Lipids of mouse mPDAC1 pancreatic cancer cells in arginine-supplemented tumour interstitial fluid medium (rows 1–345 of 690)

mPDAC1 is a mouse pancreatic ductal adenocarcinoma cell line carrying Kras G12D and Trp53 loss. The cells were grown in TIFM, a medium modelled on pancreatic tumour interstitial fluid, with arginine restored to the level found in standard RPMI, and given fatty acid-free bovine serum albumin for 24 hours as a vehicle control. Arginine scarcity in TIFM suppresses the lipogenic transcription factor SREBP1, so adding arginine back restores de novo fatty acid synthesis. Lipids were profiled by reversed-phase LC-MS/MS in positive ion mode.

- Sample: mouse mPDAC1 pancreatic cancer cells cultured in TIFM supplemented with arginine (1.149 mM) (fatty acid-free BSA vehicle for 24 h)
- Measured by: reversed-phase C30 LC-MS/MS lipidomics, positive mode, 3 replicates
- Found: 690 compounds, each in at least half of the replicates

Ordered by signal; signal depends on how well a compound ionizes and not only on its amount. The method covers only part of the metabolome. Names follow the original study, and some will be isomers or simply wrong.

- PC 18:1_16:0
- PC 32:0
- PC 14:0_16:0
- PC 18:1_18:1
- PC 20:4_18:1
- PC 38:5
- SM 34:1;O2
- PC 18:2_16:0
- PC 16:1_18:1
- PC 18:1_18:0
- PE 18:0_20:4
- PC 16:0_18:0
- PC 36:3
- PC 36:4
- PC 18:2_18:1
- CE 20:4
- PC 40:5
- PE P-16:0/22:5
- CE 18:1
- PE 36:1
- PE 36:2
- SM 42:2;O2
- PE 34:1
- PE P-16:0/20:4
- PC 16:0_16:1
- CE 18:2
- PE 18:1_20:4
- PC 18:1_20:1
- PC 22:5_18:0
- TG 16:0_16:0_18:1
- PC 16:0_22:6
- PC O-34:1
- HexCer 18:1;O2/16:0
- PC O-16:1/18:0
- TG 16:0_18:1_18:1
- PC 22:6_16:0
- LPE 20:4
- CE 22:6
- PC 38:4
- SM 34:0;O2
- PE-Cer 18:1;O2/19:0
- TG 12:0_18:0_22:1
- TG 16:0_18:1_20:1
- PE 20:4_16:0
- PE P-14:0/22:5
- PC 40:6
- SM 42:3;O2
- PE P-16:0/22:6
- SM 36:1;O2
- SM 34:2;O2
- HexCer 18:1;O2/22:0
- PC 30:1
- PE P-16:0_22:4
- TG 14:0_16:0_18:1
- PC 34:2
- PE 40:7
- PC 14:0_14:0
- HexCer 18:1;O2/24:0
- PC 33:2
- TG 14:1_20:4_22:1
- PC 20:4_18:0
- PE P-18:0_16:1
- PA O-18:2_18:1
- PE 21:1_15:1
- PE 38:3
- PC O-32:0
- TG 14:0_16:0_18:0
- PC O-36:5
- Cer 18:1;O2/24:1
- PC 37:2
- PC 34:3
- PC O-35:5
- PE P-18:0_20:4
- PC 33:0
- PC 34:4
- TG 16:0_16:0_18:0
- HexCer 18:1;O2/24:1
- PE 40:6
- Coenzyme Q9
- TG 12:0_18:1_26:4
- LPE 22:5
- HexCer 36:4;O2
- Cer 18:1;O2/22:0
- PE 40:5
- CE 16:0
- PC 33:1
- PC 16:1_16:1
- PC 42:8
- TG 18:1_18:1_18:1
- LPC O-16:2
- CE 16:1
- PE 34:2
- TG 18:1_18:3_20:1
- TG 16:0_18:0_20:1
- CE 20:3
- PC 32:2
- PC 39:5
- PE 36:3
- PC O-36:4
- PE P-18:1_22:4
- PC 33:3
- PC 35:1
- SM 32:1;O2
- TG 14:0_16:1_18:1
- SM 33:1;O2
- LPE 22:6
- LPE 22:4
- TG 12:1_18:1_22:0
- PC 42:9
- PC 20:4_17:0
- LPC P-18:2
- LPC 18:1
- TG 16:0_18:0_18:0
- PE 18:1_20:5
- PC O-39:10
- PC O-38:5
- PC 38:1
- TG 19:0_39:6
- TG 16:1_18:0_18:3
- SM 18:1;O2/24:1
- TG 20:4_38:4
- PC 36:0
- PC 42:10
- TG 16:0_18:2_20:4
- PC O-32:1
- TG 16:0_18:0_20:4
- TG 18:1_18:2_22:5
- PE P-18:1/18:1
- PE 32:1
- PC 35:2
- TG 16:1_16:1_18:1
- PC 38:3
- TG 18:0_18:1_20:1
- PE P-18:0_22:5
- TG 14:1_20:0_20:3
- CE 22:5
- TG 18:1_20:1_22:5
- SM 41:1;O2
- PE P-14:0_20:4
- TG 18:0_18:1_18:2
- PC 32:1
- LPC P-16:1
- LPC P-20:5
- PE 38:5
- SM 41:2;O2
- TG 18:1_18:3_22:5
- PC 40:2
- PE P-18:0_22:6
- SM 18:1;O2/16:0
- TG 16:0_16:0_17:1
- CE 20:1
- LPE 18:1
- PC 31:0
- PC 42:5
- TG 14:0_18:0_20:3
- PE P-18:1/18:2
- SM 18:1;O2/24:3
- PC O-32:2
- TG 14:0_16:0_16:0
- PE 35:1
- TG 18:0_22:4_22:5
- SM 18:1;O2/18:3
- PE 18:0_20:5
- PE O-38:8
- TG 18:0_18:1_20:4
- PC 44:8
- PE P-18:0_22:4
- TG 18:0_34:1
- PC 33:4
- SM 38:1;O2
- PE O-38:5
- Cer 18:2;O2/24:1
- TG 18:0_18:0_20:3
- TG 18:0_18:1_18:3
- TG 18:0_18:0_22:5
- TG 7:0_20:3_29:1
- PE 38:2
- PE 36:4
- PC 40:4
- PC 37:4
- TG 18:0_34:2
- PC 42:7
- Cer 18:2;O2/24:0
- PC O-34:4
- LPC P-18:1
- TG 13:1_18:1_23:2
- SM 36:2;O2
- Coenzyme Q10
- CE 18:3
- TG 16:0_17:1_18:1
- PC 38:6
- PC O-40:6
- PE 37:4
- TG 18:1_20:3_22:5
- TG 16:1_22:4_22:5
- CE 22:4
- TG 14:0_17:1_18:1
- TG 14:0_18:1_24:3
- SM 18:1;O2/18:0
- PE P-18:0/18:1
- CE 20:2
- Cer 18:0;O2/16:0
- PE 35:2
- PE O-40:5
- TG 18:1_18:3_20:4
- PE O-38:4
- LPC 28:0
- PC 20:4_19:0
- PE-Cer 18:2;O2/19:0
- TG P-8:0_10:0_20:4
- LPC P-22:6
- PC 35:4
- SM 40:1;O2
- PC 44:9
- TG 18:1_18:3_22:1
- PC O-37:8
- PC 40:7
- PC 40:3
- PC 37:3
- PE P-14:0/22:4
- PE 18:0_20:3
- LPC 22:6
- PC 39:9
- PE 42:8
- Cer 18:2;O2/16:0
- SM 18:2;O2/24:1
- SM 39:1;O2
- PE O-36:5
- SM 18:1;O2/24:2
- SPB 20:0;O2
- PC O-36:2
- TG 16:3_18:0_20:0
- TG 18:2_20:3_20:4
- Hex2Cer 18:1;O2/16:0
- PE P-16:0_16:1
- PE P-20:3_20:4
- HexCer 38:1;O2
- PE 20:4_16:1
- PC 20:5_17:1
- PE 19:1_20:4
- PE P-16:0_18:2
- SM 22:1;O3
- PC O-34:0
- SM 40:3;O2
- PC 37:6
- TG 54:1
- TG 14:1_20:4_21:1
- TG 14:0_15:0_18:0
- PE 32:0
- TG 16:1_17:1_18:1
- PC 15:1_20:4
- PC O-38:6
- SM 38:2;O2
- TG 14:1_44:7
- Cer 18:1;O2/23:0
- TG 18:0_18:0_20:4
- TG 16:2_22:3_22:5
- PC O-36:3
- SM 40:0;O2
- PC O-38:4
- SM 36:3;O2
- PE O-40:6
- Cer 18:2;O2/22:0
- PE P-16:0/20:5
- PE 33:1
- PC O-41:11
- PE P-16:0/20:3
- TG 18:1_22:4_22:5
- PC O-35:1
- TG 18:1_22:3_22:4
- PC 37:5
- TG 15:0_16:0_16:1
- PE 34:0
- PC 42:4
- TG 20:6_22:0_22:4
- PC P-15:2_22:6
- PC 39:3
- TG 16:0_34:2
- PE 38:7
- LPC P-16:2
- TG 16:0_16:0_17:0
- LPC P-18:3
- Cer 18:1;O2/18:0
- PE O-18:2_20:2
- LPC 18:2
- TG 18:0_36:3
- HexCer 18:1;O2/22:1
- CE 17:1
- PC 42:6
- PE 23:4
- PC 16:0_15:1
- TG 16:1_20:0_20:0
- PE P-14:0/22:6
- Cer 16:1;O2/24:1
- SM 41:3;O2
- PC 42:1
- TG 16:1_22:5_24:6
- TG 18:1_18:4_20:4
- TG 17:1_18:1_18:1
- PC O-14:1/16:0
- PC O-34:2
- PE P-15:0_20:4
- PC 19:0_18:1
- PC 34:0
- SM 42:1;O2
- LPC 22:4
- PE P-17:1/20:4
- PC 41:5
- TG 14:0_16:0_22:5
- SM 40:2;O2
- TG O-10:0_16:0_24:1
- PI 18:0_20:4
- Cer 18:0;O2/24:1
- TG 16:0_16:1_21:0
- HexCer 18:2;O2/24:1
- PE 39:6
- PE P-18:1/20:4
- PC 44:11
- TG 20:1_36:2
- SM 42:4;O2
- PC O-42:5
- PC O-18:3/18:0
- PE P-18:1_22:3
- PC 39:4
- PC O-39:9
- PC O-40:7
- DG 11:0_13:0
- LPC 20:3
- CE 22:3
- PE 37:2
- HexCer 18:2;O2/24:0
- TG 18:0_18:2_20:0
- PE P-18:1_16:1
- LPC 17:0
- PE P-17:0_20:4
- PC 42:2
- CE 18:0
- DG 16:0_20:4
- HexCer 20:0;O2/20:4
- TG O-18:0_16:1_18:1
- TG 16:0_17:0_20:4
- TG 16:0_18:0_22:6
- SM 38:0;O2
- TG O-18:0_14:0_22:5
- TG 18:1_20:0_20:2

Phosphatidylcholines such as PC 18:1_16:0 and PC 32:0 dominate the top, with sphingomyelin, arachidonoyl PE, cholesterol esters and triglycerides also prominent. Positive-mode ionization favours choline-containing lipids, so the ranking reflects signal rather than relative amounts across classes.